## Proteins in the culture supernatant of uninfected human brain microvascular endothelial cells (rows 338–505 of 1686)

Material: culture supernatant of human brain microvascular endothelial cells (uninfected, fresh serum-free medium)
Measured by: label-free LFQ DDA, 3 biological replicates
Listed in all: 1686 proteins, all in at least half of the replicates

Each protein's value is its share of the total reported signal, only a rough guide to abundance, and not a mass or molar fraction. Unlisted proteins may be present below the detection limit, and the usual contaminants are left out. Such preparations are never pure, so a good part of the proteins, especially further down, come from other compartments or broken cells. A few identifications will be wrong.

{"Gene name": "NUTF2", "Protein id": "P61970", "Description": "Nuclear transport factor 2", "Amount (%)": 0.052, "Usual location": "cytoplasm and cytosol"}
{"Gene name": "H2BC13/H2BC14", "Protein id": "Q99880", "Description": "Histone H2B type 1-L", "Amount (%)": 0.052, "Usual location": "nucleus and chromosome"}
{"Gene name": "PSMB6", "Protein id": "P28072", "Description": "Proteasome subunit beta type-6", "Amount (%)": 0.052, "Usual location": "cytoplasm and nucleus"}
{"Gene name": "PCMT1", "Protein id": "P22061", "Description": "Protein-L-isoaspartate(D-aspartate) O-methyltransferase", "Amount (%)": 0.051, "Usual location": "cytoplasm and cytosol"}
{"Gene name": "PSMB7", "Protein id": "Q99436", "Description": "Proteasome subunit beta type-7", "Amount (%)": 0.051, "Usual location": "cytoplasm and nucleus"}
{"Gene name": "GLUD1/GLUD2", "Protein id": "P00367", "Description": "Glutamate dehydrogenase 1, mitochondrial", "Amount (%)": 0.051, "Usual location": "mitochondrion and endoplasmic reticulum"}
{"Gene name": "DDAH1", "Protein id": "O94760", "Description": "N(G),N(G)-dimethylarginine dimethylaminohydrolase 1", "Amount (%)": 0.051, "Usual location": ""}
{"Gene name": "HINT1", "Protein id": "P49773", "Description": "Adenosine 5'-monophosphoramidase HINT1", "Amount (%)": 0.05, "Usual location": "cytoplasm and nucleus"}
{"Gene name": "BUB3", "Protein id": "O43684", "Description": "Mitotic checkpoint protein BUB3", "Amount (%)": 0.05, "Usual location": "nucleus and chromosome"}
{"Gene name": "EPRS1", "Protein id": "P07814", "Description": "Bifunctional glutamate/proline--tRNA ligase", "Amount (%)": 0.05, "Usual location": "cytoplasm and cytosol"}
{"Gene name": "IPO7", "Protein id": "O95373", "Description": "Importin-7", "Amount (%)": 0.05, "Usual location": "cytoplasm and nucleus"}
{"Gene name": "UBA2", "Protein id": "Q9UBT2", "Description": "SUMO-activating enzyme subunit 2", "Amount (%)": 0.05, "Usual location": "cytoplasm and nucleus"}
{"Gene name": "CAPRIN1", "Protein id": "Q14444", "Description": "Caprin-1", "Amount (%)": 0.05, "Usual location": "cytoplasm and cytoplasmic ribonucleoprotein granule"}
{"Gene name": "PAFAH1B3", "Protein id": "Q15102", "Description": "Platelet-activating factor acetylhydrolase IB subunit alpha1", "Amount (%)": 0.05, "Usual location": "cytoplasm"}
{"Gene name": "CLSTN3", "Protein id": "Q9BQT9", "Description": "Calsyntenin-3", "Amount (%)": 0.05, "Usual location": "postsynaptic cell membrane and endoplasmic reticulum"}
{"Gene name": "KIF5B", "Protein id": "P33176", "Description": "Kinesin-1 heavy chain", "Amount (%)": 0.05, "Usual location": "cytoplasm and cytoskeleton"}
{"Gene name": "SH3BGRL3", "Protein id": "Q9H299", "Description": "SH3 domain-binding glutamic acid-rich-like protein 3", "Amount (%)": 0.049, "Usual location": "cytoplasm and cytosol"}
{"Gene name": "BANF1", "Protein id": "O75531", "Description": "Barrier-to-autointegration factor", "Amount (%)": 0.049, "Usual location": "nucleus and chromosome"}
{"Gene name": "AP2B1", "Protein id": "P63010", "Description": "AP-2 complex subunit beta", "Amount (%)": 0.049, "Usual location": "cell membrane and membrane"}
{"Gene name": "EIF2S1", "Protein id": "P05198", "Description": "Eukaryotic translation initiation factor 2 subunit 1", "Amount (%)": 0.048, "Usual location": "cytoplasm and stress granule"}
{"Gene name": "APEH", "Protein id": "P13798", "Description": "Acylamino-acid-releasing enzyme", "Amount (%)": 0.048, "Usual location": "cytoplasm"}
{"Gene name": "GOT1", "Protein id": "P17174", "Description": "Aspartate aminotransferase, cytoplasmic", "Amount (%)": 0.048, "Usual location": "cytoplasm"}
{"Gene name": "RAD23B", "Protein id": "P54727", "Description": "UV excision repair protein RAD23 homolog B", "Amount (%)": 0.048, "Usual location": "nucleus and cytoplasm"}
{"Gene name": "FH", "Protein id": "P07954", "Description": "Fumarate hydratase, mitochondrial", "Amount (%)": 0.048, "Usual location": "mitochondrion and cytoplasm"}
{"Gene name": "MCM6", "Protein id": "Q14566", "Description": "DNA replication licensing factor MCM6", "Amount (%)": 0.048, "Usual location": "nucleus and chromosome"}
{"Gene name": "PRCP", "Protein id": "P42785", "Description": "Lysosomal Pro-X carboxypeptidase", "Amount (%)": 0.048, "Usual location": "lysosome"}
{"Gene name": "RAB11B/RAB11A", "Protein id": "Q15907", "Description": "Ras-related protein Rab-11B", "Amount (%)": 0.048, "Usual location": "recycling endosome membrane and cytoplasmic vesicle"}
{"Gene name": "HNRNPF", "Protein id": "P52597", "Description": "Heterogeneous nuclear ribonucleoprotein F", "Amount (%)": 0.048, "Usual location": "nucleus and nucleoplasm"}
{"Gene name": "CTSD", "Protein id": "P07339", "Description": "Cathepsin D", "Amount (%)": 0.047, "Usual location": "lysosome and melanosome"}
{"Gene name": "DARS1", "Protein id": "P14868", "Description": "Aspartate--tRNA ligase, cytoplasmic", "Amount (%)": 0.047, "Usual location": "cytoplasm and cytosol"}
{"Gene name": "PTGES3", "Protein id": "Q15185", "Description": "Prostaglandin E synthase 3", "Amount (%)": 0.047, "Usual location": "cytoplasm"}
{"Gene name": "ERH", "Protein id": "P84090", "Description": "Enhancer of rudimentary homolog", "Amount (%)": 0.047, "Usual location": "nucleus"}
{"Gene name": "RAB1B/RAB1C", "Protein id": "Q9H0U4", "Description": "Ras-related protein Rab-1B", "Amount (%)": 0.047, "Usual location": "cytoplasm and membrane"}
{"Gene name": "USP5", "Protein id": "P45974", "Description": "Ubiquitin carboxyl-terminal hydrolase 5", "Amount (%)": 0.047, "Usual location": "cytoplasm and stress granule"}
{"Gene name": "DNAJC9", "Protein id": "Q8WXX5", "Description": "DnaJ homolog subfamily C member 9", "Amount (%)": 0.046, "Usual location": "nucleus and cytoplasm"}
{"Gene name": "PFDN6", "Protein id": "O15212", "Description": "Prefoldin subunit 6", "Amount (%)": 0.046, "Usual location": ""}
{"Gene name": "TUBB3", "Protein id": "Q13509", "Description": "Tubulin beta-3 chain", "Amount (%)": 0.046, "Usual location": "cytoplasm and cytoskeleton"}
{"Gene name": "VAT1", "Protein id": "Q99536", "Description": "Synaptic vesicle membrane protein VAT-1 homolog", "Amount (%)": 0.046, "Usual location": "cytoplasm and mitochondrion"}
{"Gene name": "EIF1/EIF1B", "Protein id": "P41567", "Description": "Eukaryotic translation initiation factor 1", "Amount (%)": 0.045, "Usual location": "cytoplasm"}
{"Gene name": "PCBP1", "Protein id": "Q15365", "Description": "Poly(rC)-binding protein 1", "Amount (%)": 0.045, "Usual location": "nucleus and cytoplasm"}
{"Gene name": "OTUB1", "Protein id": "Q96FW1", "Description": "Ubiquitin thioesterase OTUB1", "Amount (%)": 0.045, "Usual location": "cytoplasm"}
{"Gene name": "PSMB4", "Protein id": "P28070", "Description": "Proteasome subunit beta type-4", "Amount (%)": 0.045, "Usual location": "cytoplasm and nucleus"}
{"Gene name": "PSMD2", "Protein id": "Q13200", "Description": "26S proteasome non-ATPase regulatory subunit 2", "Amount (%)": 0.045, "Usual location": ""}
{"Gene name": "COL4A2", "Protein id": "P08572", "Description": "Collagen alpha-2(IV) chain", "Amount (%)": 0.045, "Usual location": "secreted and extracellular space"}
{"Gene name": "AHSA1", "Protein id": "O95433", "Description": "Activator of 90 kDa heat shock protein ATPase homolog 1", "Amount (%)": 0.044, "Usual location": "cytoplasm and cytosol"}
{"Gene name": "APLP2", "Protein id": "Q06481", "Description": "Amyloid beta precursor like protein 2", "Amount (%)": 0.044, "Usual location": "cell membrane and nucleus"}
{"Gene name": "AHNAK2", "Protein id": "Q8IVF2", "Description": "Protein AHNAK2", "Amount (%)": 0.044, "Usual location": "nucleus"}
{"Gene name": "PSMB5", "Protein id": "P28074", "Description": "Proteasome subunit beta type-5", "Amount (%)": 0.044, "Usual location": "cytoplasm and nucleus"}
{"Gene name": "CNN3", "Protein id": "Q15417", "Description": "Calponin-3", "Amount (%)": 0.044, "Usual location": ""}
{"Gene name": "AKR1A1", "Protein id": "P14550", "Description": "Aldo-keto reductase family 1 member A1", "Amount (%)": 0.044, "Usual location": "cytoplasm and cytosol"}
{"Gene name": "DCTN2", "Protein id": "Q13561", "Description": "Dynactin subunit 2", "Amount (%)": 0.043, "Usual location": "cytoplasm and cytoskeleton"}
{"Gene name": "SARNP", "Protein id": "P82979", "Description": "SAP domain-containing ribonucleoprotein", "Amount (%)": 0.043, "Usual location": "nucleus"}
{"Gene name": "SAE1", "Protein id": "Q9UBE0", "Description": "SUMO-activating enzyme subunit 1", "Amount (%)": 0.043, "Usual location": "nucleus"}
{"Gene name": "PEA15", "Protein id": "Q15121", "Description": "Astrocytic phosphoprotein PEA-15", "Amount (%)": 0.043, "Usual location": "cytoplasm"}
{"Gene name": "ANXA5", "Protein id": "P08758", "Description": "Annexin A5", "Amount (%)": 0.043, "Usual location": ""}
{"Gene name": "G3BP1", "Protein id": "Q13283", "Description": "Ras GTPase-activating protein-binding protein 1", "Amount (%)": 0.042, "Usual location": "cytoplasm and cytosol"}
{"Gene name": "RPL10A", "Protein id": "P62906", "Description": "Large ribosomal subunit protein uL1", "Amount (%)": 0.042, "Usual location": "cytoplasm"}
{"Gene name": "SKP1", "Protein id": "P63208", "Description": "S-phase kinase-associated protein 1", "Amount (%)": 0.042, "Usual location": ""}
{"Gene name": "UAP1", "Protein id": "Q16222", "Description": "UDP-N-acetylhexosamine pyrophosphorylase", "Amount (%)": 0.042, "Usual location": "cytoplasm and cytosol"}
{"Gene name": "VCAN", "Protein id": "P13611", "Description": "Versican core protein", "Amount (%)": 0.042, "Usual location": "secreted and extracellular space"}
{"Gene name": "SF3A1", "Protein id": "Q15459", "Description": "Splicing factor 3A subunit 1", "Amount (%)": 0.041, "Usual location": "nucleus"}
{"Gene name": "VASP", "Protein id": "P50552", "Description": "Vasodilator-stimulated phosphoprotein", "Amount (%)": 0.041, "Usual location": "cytoplasm and cytoskeleton"}
{"Gene name": "TFG", "Protein id": "Q92734", "Description": "Protein TFG", "Amount (%)": 0.041, "Usual location": "endoplasmic reticulum"}
{"Gene name": "CAST", "Protein id": "P20810", "Description": "Calpastatin", "Amount (%)": 0.041, "Usual location": ""}
{"Gene name": "ILF3", "Protein id": "Q12906", "Description": "Interleukin enhancer-binding factor 3", "Amount (%)": 0.041, "Usual location": "nucleus and nucleolus"}
{"Gene name": "RUVBL2", "Protein id": "Q9Y230", "Description": "RuvB-like 2", "Amount (%)": 0.041, "Usual location": "nucleus and nucleoplasm"}
{"Gene name": "RHOA/RHOC", "Protein id": "P61586", "Description": "Transforming protein RhoA", "Amount (%)": 0.041, "Usual location": "cell membrane and cytoplasm"}
{"Gene name": "PSMD13", "Protein id": "Q9UNM6", "Description": "26S proteasome non-ATPase regulatory subunit 13", "Amount (%)": 0.041, "Usual location": ""}
{"Gene name": "PFDN2", "Protein id": "Q9UHV9", "Description": "Prefoldin subunit 2", "Amount (%)": 0.041, "Usual location": "nucleus and cytoplasm"}
{"Gene name": "SNRPD2", "Protein id": "P62316", "Description": "Small nuclear ribonucleoprotein Sm D2", "Amount (%)": 0.04, "Usual location": "cytoplasm and cytosol"}
{"Gene name": "SSBP1", "Protein id": "Q04837", "Description": "Single-stranded DNA-binding protein, mitochondrial", "Amount (%)": 0.04, "Usual location": "mitochondrion"}
{"Gene name": "NPC2", "Protein id": "P61916", "Description": "NPC intracellular cholesterol transporter 2", "Amount (%)": 0.04, "Usual location": "secreted and endoplasmic reticulum"}
{"Gene name": "MT2A/MT1X/MT1G", "Protein id": "P02795", "Description": "Metallothionein-2", "Amount (%)": 0.04, "Usual location": ""}
{"Gene name": "SF3B3", "Protein id": "Q15393", "Description": "Splicing factor 3B subunit 3", "Amount (%)": 0.04, "Usual location": "nucleus"}
{"Gene name": "ELOB", "Protein id": "Q15370", "Description": "Elongin-B", "Amount (%)": 0.04, "Usual location": "nucleus"}
{"Gene name": "PSMC2", "Protein id": "P35998", "Description": "26S proteasome regulatory subunit 7", "Amount (%)": 0.04, "Usual location": "cytoplasm"}
{"Gene name": "LMNB2", "Protein id": "Q03252", "Description": "Lamin-B2", "Amount (%)": 0.04, "Usual location": "nucleus"}
{"Gene name": "PTPRF", "Protein id": "P10586", "Description": "Receptor-type tyrosine-protein phosphatase F", "Amount (%)": 0.04, "Usual location": "membrane"}
{"Gene name": "RO60", "Protein id": "P10155", "Description": "RNA-binding protein RO60", "Amount (%)": 0.04, "Usual location": "cytoplasm"}
{"Gene name": "TXNDC12", "Protein id": "O95881", "Description": "Thioredoxin domain-containing protein 12", "Amount (%)": 0.039, "Usual location": "endoplasmic reticulum"}
{"Gene name": "PSMB2", "Protein id": "P49721", "Description": "Proteasome subunit beta type-2", "Amount (%)": 0.039, "Usual location": "cytoplasm and nucleus"}
{"Gene name": "BPNT1", "Protein id": "O95861", "Description": "3'(2'),5'-bisphosphate nucleotidase 1", "Amount (%)": 0.039, "Usual location": ""}
{"Gene name": "CMPK1", "Protein id": "P30085", "Description": "UMP-CMP kinase", "Amount (%)": 0.039, "Usual location": "nucleus and cytoplasm"}
{"Gene name": "ACO2", "Protein id": "Q99798", "Description": "Aconitate hydratase, mitochondrial", "Amount (%)": 0.039, "Usual location": "mitochondrion"}
{"Gene name": "PFKM", "Protein id": "P08237", "Description": "ATP-dependent 6-phosphofructokinase, muscle type", "Amount (%)": 0.039, "Usual location": "cytoplasm"}
{"Gene name": "GGH", "Protein id": "Q92820", "Description": "Gamma-glutamyl hydrolase", "Amount (%)": 0.038, "Usual location": "secreted and extracellular space"}
{"Gene name": "DNAJA1", "Protein id": "P31689", "Description": "DnaJ homolog subfamily A member 1", "Amount (%)": 0.038, "Usual location": "membrane and cytoplasm"}
{"Gene name": "EIF3B", "Protein id": "P55884", "Description": "Eukaryotic translation initiation factor 3 subunit B", "Amount (%)": 0.038, "Usual location": "cytoplasm and stress granule"}
{"Gene name": "SF1", "Protein id": "Q15637", "Description": "Splicing factor 1", "Amount (%)": 0.038, "Usual location": "nucleus"}
{"Gene name": "HEL-S-273", "Protein id": "V9HW25", "Description": "Epididymis secretory protein Li 273", "Amount (%)": 0.038, "Usual location": ""}
{"Gene name": "NHERF1", "Protein id": "O14745", "Description": "Na(+)/H(+) exchange regulatory cofactor NHE-RF1", "Amount (%)": 0.038, "Usual location": "cytoplasm and apical cell membrane"}
{"Gene name": "SBDS", "Protein id": "Q9Y3A5", "Description": "Ribosome maturation protein SBDS", "Amount (%)": 0.038, "Usual location": "cytoplasm and nucleus"}
{"Gene name": "CBS", "Protein id": "P35520", "Description": "Cystathionine beta-synthase", "Amount (%)": 0.038, "Usual location": "cytoplasm and nucleus"}
{"Gene name": "SARS1", "Protein id": "P49591", "Description": "Serine--tRNA ligase, cytoplasmic", "Amount (%)": 0.038, "Usual location": "cytoplasm and nucleus"}
{"Gene name": "LAP3", "Protein id": "P28838", "Description": "Cytosol aminopeptidase", "Amount (%)": 0.037, "Usual location": "cytoplasm"}
{"Gene name": "ADH5", "Protein id": "P11766", "Description": "Alcohol dehydrogenase class-3", "Amount (%)": 0.037, "Usual location": "cytoplasm"}
{"Gene name": "IMPDH2", "Protein id": "P12268", "Description": "Inosine-5'-monophosphate dehydrogenase 2", "Amount (%)": 0.037, "Usual location": "cytoplasm and nucleus"}
{"Gene name": "SERPINB6", "Protein id": "P35237", "Description": "Serpin B6", "Amount (%)": 0.037, "Usual location": "cytoplasm"}
{"Gene name": "RBM8A", "Protein id": "Q9Y5S9", "Description": "RNA-binding protein 8A", "Amount (%)": 0.037, "Usual location": "nucleus and cytoplasm"}
{"Gene name": "RPS19", "Protein id": "P39019", "Description": "Small ribosomal subunit protein eS19", "Amount (%)": 0.037, "Usual location": "cytoplasm and nucleus"}
{"Gene name": "HYOU1", "Protein id": "Q9Y4L1", "Description": "Hypoxia up-regulated protein 1", "Amount (%)": 0.037, "Usual location": "endoplasmic reticulum"}
{"Gene name": "RBM3", "Protein id": "P98179", "Description": "RNA-binding protein 3", "Amount (%)": 0.037, "Usual location": "nucleus and cytoplasm"}
{"Gene name": "SF3A3", "Protein id": "Q12874", "Description": "Splicing factor 3A subunit 3", "Amount (%)": 0.036, "Usual location": "nucleus"}
{"Gene name": "ALDH9A1", "Protein id": "P49189", "Description": "4-trimethylaminobutyraldehyde dehydrogenase", "Amount (%)": 0.036, "Usual location": "cytoplasm and cytosol"}
{"Gene name": "MAPK1", "Protein id": "P28482", "Description": "Mitogen-activated protein kinase 1", "Amount (%)": 0.036, "Usual location": "cytoplasm and cytoskeleton"}
{"Gene name": "TXNL1", "Protein id": "O43396", "Description": "Thioredoxin-like protein 1", "Amount (%)": 0.036, "Usual location": "cytoplasm and nucleus"}
{"Gene name": "BLVRB", "Protein id": "P30043", "Description": "Flavin reductase (NADPH)", "Amount (%)": 0.036, "Usual location": "cytoplasm"}
{"Gene name": "PSMC3", "Protein id": "P17980", "Description": "26S proteasome regulatory subunit 6A", "Amount (%)": 0.036, "Usual location": "cytoplasm and nucleus"}
{"Gene name": "RPS28", "Protein id": "P62857", "Description": "Small ribosomal subunit protein eS28", "Amount (%)": 0.036, "Usual location": "cytoplasm and cytosol"}
{"Gene name": "TXNDC17", "Protein id": "Q9BRA2", "Description": "Thioredoxin domain-containing protein 17", "Amount (%)": 0.036, "Usual location": "cytoplasm"}
{"Gene name": "SRP9", "Protein id": "P49458", "Description": "Signal recognition particle 9 kDa protein", "Amount (%)": 0.036, "Usual location": "cytoplasm"}
{"Gene name": "EIF2S3/EIF2S3B", "Protein id": "P41091", "Description": "Eukaryotic translation initiation factor 2 subunit 3", "Amount (%)": 0.036, "Usual location": "cytoplasm and cytosol"}
{"Gene name": "PSMD11", "Protein id": "O00231", "Description": "26S proteasome non-ATPase regulatory subunit 11", "Amount (%)": 0.036, "Usual location": "nucleus and cytoplasm"}
{"Gene name": "B2RCM3", "Protein id": "B2RCM3", "Description": "Calpain-2 catalytic subunit", "Amount (%)": 0.036, "Usual location": ""}
{"Gene name": "JAG1", "Protein id": "P78504", "Description": "Protein jagged-1", "Amount (%)": 0.035, "Usual location": "membrane and cell membrane"}
{"Gene name": "SRI", "Protein id": "P30626", "Description": "Sorcin", "Amount (%)": 0.035, "Usual location": "cytoplasm and sarcoplasmic reticulum membrane"}
{"Gene name": "PSMD1", "Protein id": "Q99460", "Description": "26S proteasome non-ATPase regulatory subunit 1", "Amount (%)": 0.034, "Usual location": ""}
{"Gene name": "COL6A1", "Protein id": "P12109", "Description": "Collagen alpha-1(VI) chain", "Amount (%)": 0.034, "Usual location": "secreted and extracellular space"}
{"Gene name": "ZYX", "Protein id": "Q15942", "Description": "Zyxin", "Amount (%)": 0.034, "Usual location": "cytoplasm and cytoskeleton"}
{"Gene name": "LOXL2", "Protein id": "Q9Y4K0", "Description": "Lysyl oxidase homolog 2", "Amount (%)": 0.034, "Usual location": "secreted and extracellular space"}
{"Gene name": "PTPA", "Protein id": "Q15257", "Description": "Serine/threonine-protein phosphatase 2A activator", "Amount (%)": 0.034, "Usual location": "cytoplasm and nucleus"}
{"Gene name": "PFDN5", "Protein id": "Q99471", "Description": "Prefoldin subunit 5", "Amount (%)": 0.033, "Usual location": "nucleus and cytoplasm"}
{"Gene name": "JPT2", "Protein id": "Q9H910", "Description": "Jupiter microtubule associated homolog 2", "Amount (%)": 0.033, "Usual location": "cytoplasm and nucleus"}
{"Gene name": "GMPS", "Protein id": "P49915", "Description": "GMP synthase [glutamine-hydrolyzing]", "Amount (%)": 0.033, "Usual location": "cytoplasm and cytosol"}
{"Gene name": "RARS1", "Protein id": "P54136", "Description": "Arginine--tRNA ligase, cytoplasmic", "Amount (%)": 0.033, "Usual location": "cytoplasm and cytosol"}
{"Gene name": "SNRPD3", "Protein id": "P62318", "Description": "Small nuclear ribonucleoprotein Sm D3", "Amount (%)": 0.033, "Usual location": "cytoplasm and cytosol"}
{"Gene name": "HNRNPDL", "Protein id": "O14979", "Description": "Heterogeneous nuclear ribonucleoprotein D-like", "Amount (%)": 0.033, "Usual location": "nucleus and cytoplasm"}
{"Gene name": "PDLIM1", "Protein id": "O00151", "Description": "PDZ and LIM domain protein 1", "Amount (%)": 0.033, "Usual location": "cytoplasm and cytoskeleton"}
{"Gene name": "LAMA5", "Protein id": "O15230", "Description": "Laminin subunit alpha-5", "Amount (%)": 0.032, "Usual location": "secreted and extracellular space"}
{"Gene name": "MRPL12", "Protein id": "P52815", "Description": "Large ribosomal subunit protein bL12m", "Amount (%)": 0.032, "Usual location": "mitochondrion"}
{"Gene name": "SOD2", "Protein id": "P04179", "Description": "Superoxide dismutase [Mn], mitochondrial", "Amount (%)": 0.032, "Usual location": "mitochondrion"}
{"Gene name": "RAC1/RAC2/RAC3", "Protein id": "P63000", "Description": "Ras-related C3 botulinum toxin substrate 1", "Amount (%)": 0.032, "Usual location": "cell membrane and melanosome"}
{"Gene name": "CTPS1", "Protein id": "P17812", "Description": "CTP synthase 1", "Amount (%)": 0.032, "Usual location": "cytoplasm and cytosol"}
{"Gene name": "TCEA1", "Protein id": "P23193", "Description": "Transcription elongation factor A protein 1", "Amount (%)": 0.032, "Usual location": "nucleus"}
{"Gene name": "CRK", "Protein id": "P46108", "Description": "Adapter molecule crk", "Amount (%)": 0.032, "Usual location": "cytoplasm and cell membrane"}
{"Gene name": "ABHD14B", "Protein id": "Q96IU4", "Description": "Putative protein-lysine deacylase ABHD14B", "Amount (%)": 0.032, "Usual location": "cytoplasm and nucleus"}
{"Gene name": "B4DHM5", "Protein id": "B4DHM5", "Description": "Phosphoglycerate kinase", "Amount (%)": 0.032, "Usual location": ""}
{"Gene name": "API5", "Protein id": "Q9BZZ5", "Description": "Apoptosis inhibitor 5", "Amount (%)": 0.032, "Usual location": "nucleus and cytoplasm"}
{"Gene name": "VPS26A", "Protein id": "O75436", "Description": "Vacuolar protein sorting-associated protein 26A", "Amount (%)": 0.032, "Usual location": "cytoplasm and endosome membrane"}
{"Gene name": "ESD", "Protein id": "P10768", "Description": "S-formylglutathione hydrolase", "Amount (%)": 0.032, "Usual location": "cytoplasm and cytoplasmic vesicle"}
{"Gene name": "TIMP2", "Protein id": "P16035", "Description": "Metalloproteinase inhibitor 2", "Amount (%)": 0.032, "Usual location": "secreted"}
{"Gene name": "RPL30", "Protein id": "P62888", "Description": "Large ribosomal subunit protein eL30", "Amount (%)": 0.032, "Usual location": "cytoplasm"}
{"Gene name": "RPS5", "Protein id": "P46782", "Description": "Small ribosomal subunit protein uS7", "Amount (%)": 0.031, "Usual location": "cytoplasm and nucleus"}
{"Gene name": "SUGT1", "Protein id": "Q9Y2Z0", "Description": "Protein SGT1 homolog", "Amount (%)": 0.031, "Usual location": "cytoplasm and nucleus"}
{"Gene name": "GDF15", "Protein id": "Q99988", "Description": "Growth/differentiation factor 15", "Amount (%)": 0.031, "Usual location": "secreted"}
{"Gene name": "SEPTIN11", "Protein id": "Q9NVA2", "Description": "Septin-11", "Amount (%)": 0.031, "Usual location": "cytoplasm and cytoskeleton"}
{"Gene name": "HMGN1", "Protein id": "P05114", "Description": "Non-histone chromosomal protein HMG-14", "Amount (%)": 0.031, "Usual location": "nucleus and cytoplasm"}
{"Gene name": "CORO1B", "Protein id": "Q9BR76", "Description": "Coronin-1B", "Amount (%)": 0.031, "Usual location": "cytoplasm and cytoskeleton"}
{"Gene name": "ISYNA1", "Protein id": "Q9NPH2", "Description": "Inositol-3-phosphate synthase 1", "Amount (%)": 0.031, "Usual location": "cytoplasm"}
{"Gene name": "HNRNPU", "Protein id": "Q00839", "Description": "Heterogeneous nuclear ribonucleoprotein U", "Amount (%)": 0.031, "Usual location": "nucleus and chromosome"}
{"Gene name": "COPB1", "Protein id": "P53618", "Description": "Coatomer subunit beta", "Amount (%)": 0.031, "Usual location": "cytoplasm and Golgi"}
{"Gene name": "MET", "Protein id": "P08581", "Description": "Hepatocyte growth factor receptor", "Amount (%)": 0.031, "Usual location": "membrane and secreted"}
{"Gene name": "SIRPA/SIRPB1", "Protein id": "P78324", "Description": "Tyrosine-protein phosphatase non-receptor type substrate 1", "Amount (%)": 0.031, "Usual location": "membrane"}
{"Gene name": "AK2", "Protein id": "P54819", "Description": "Adenylate kinase 2, mitochondrial", "Amount (%)": 0.03, "Usual location": "mitochondrion"}
{"Gene name": "ARPC3", "Protein id": "O15145", "Description": "Actin-related protein 2/3 complex subunit 3", "Amount (%)": 0.03, "Usual location": "cytoplasm and cytoskeleton"}
{"Gene name": "USP14", "Protein id": "P54578", "Description": "Ubiquitin carboxyl-terminal hydrolase 14", "Amount (%)": 0.03, "Usual location": "cytoplasm and cell membrane"}
{"Gene name": "IDI1", "Protein id": "Q13907", "Description": "Isopentenyl-diphosphate Delta-isomerase 1", "Amount (%)": 0.03, "Usual location": "peroxisome"}
{"Gene name": "PPP5C", "Protein id": "P53041", "Description": "Serine/threonine-protein phosphatase 5", "Amount (%)": 0.03, "Usual location": "nucleus and cytoplasm"}
{"Gene name": "SDF4", "Protein id": "Q9BRK5", "Description": "45 kDa calcium-binding protein", "Amount (%)": 0.03, "Usual location": "Golgi and cytoplasm"}
{"Gene name": "ADSS2", "Protein id": "P30520", "Description": "Adenylosuccinate synthetase isozyme 2", "Amount (%)": 0.03, "Usual location": "cytoplasm and mitochondrion"}
{"Gene name": "CAPG", "Protein id": "P40121", "Description": "Macrophage-capping protein", "Amount (%)": 0.03, "Usual location": "nucleus and cytoplasm"}
{"Gene name": "PRDX4", "Protein id": "Q13162", "Description": "Peroxiredoxin-4", "Amount (%)": 0.029, "Usual location": "cytoplasm and endoplasmic reticulum"}
{"Gene name": "CORO1C", "Protein id": "Q9ULV4", "Description": "Coronin-1C", "Amount (%)": 0.029, "Usual location": "cell membrane and cell projection"}
{"Gene name": "ELAVL1", "Protein id": "Q15717", "Description": "ELAV-like protein 1", "Amount (%)": 0.029, "Usual location": "cytoplasm and nucleus"}
{"Gene name": "BZW1", "Protein id": "Q7L1Q6", "Description": "eIF5-mimic protein 2", "Amount (%)": 0.029, "Usual location": ""}
{"Gene name": "PROS1", "Protein id": "P07225", "Description": "Vitamin K-dependent protein S", "Amount (%)": 0.029, "Usual location": "secreted"}
{"Gene name": "EIF4G1", "Protein id": "Q04637", "Description": "Eukaryotic translation initiation factor 4 gamma 1", "Amount (%)": 0.029, "Usual location": "cytoplasm and nucleus"}
{"Gene name": "SAFB", "Protein id": "Q15424", "Description": "Scaffold attachment factor B1", "Amount (%)": 0.029, "Usual location": "nucleus"}